## Library-matched metabolites in extracts of Streptomyces albus J1074 grown on ISP2 agar

Streptomyces albus J1074 is a laboratory strain of soil actinomycete that is widely used as a host for expressing natural-product gene clusters. Here it was grown for six days on ISP2 agar, a medium of yeast extract, malt extract and glucose, and the culture was extracted with butanol and methanol. The extracts were analysed by LC-MS/MS, and compounds were named by matching their fragment spectra to reference libraries.

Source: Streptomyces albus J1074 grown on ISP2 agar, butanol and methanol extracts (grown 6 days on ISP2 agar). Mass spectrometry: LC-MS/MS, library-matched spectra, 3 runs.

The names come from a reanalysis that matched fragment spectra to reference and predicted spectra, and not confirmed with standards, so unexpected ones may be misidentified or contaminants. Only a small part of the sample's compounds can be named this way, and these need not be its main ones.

| Name | Runs found in |
| --- | --- |
| Antimycin A | 3/3 |
| Antimycin A3 | 3/3 |
| Indolelactic acid | 2/3 |
| N-Formylkynurenine | 2/3 |

Antimycin A and antimycin A3 stand out. They are depsipeptide inhibitors of mitochondrial complex III, and this strain carries a known antimycin biosynthetic gene cluster. Indolelactic acid and N-formylkynurenine are both tryptophan-derived metabolites, and like all library matches they may not distinguish closely related isomers or congeners.